**pth (Peptidyl-tRNA hydrolase), Bacteroides thetaiotaomicron [Q89YZ2]**

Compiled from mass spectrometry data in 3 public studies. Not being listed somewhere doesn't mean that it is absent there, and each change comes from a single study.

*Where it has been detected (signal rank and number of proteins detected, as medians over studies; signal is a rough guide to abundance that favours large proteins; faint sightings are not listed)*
  cultured cells (Bacteroides thetaiotaomicron with Agathobacter rectalis) | rank 460 of 2000 (1 study)
  cultured cells | rank 820 of 2100 (2 studies, 470 to 1200)

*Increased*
  Bacteroides thetaiotaomicron VPI-5482 cultures in minimal medium | egg-white protein vs glucose as sole carbon source | quantified only in Egg white (n=3)
  Bacteroides thetaiotaomicron VPI-5482 cultures in minimal medium | mucin vs glucose as sole carbon source | quantified only in Mucin (n=3)
  Bacteroides thetaiotaomicron VPI-5482 cultures in minimal medium | soy protein vs glucose as sole carbon source | quantified only in Soy protein (n=3)
  Bacteroides thetaiotaomicron VPI-5482 cultures in minimal medium | yeast protein vs glucose as sole carbon source | quantified only in Yeast protein (n=3)

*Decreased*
  whole cells of Bacteroides thetaiotaomicron VPI-5482 | rokA (glucokinase) deletion vs wild type | 1.6-fold (n=5)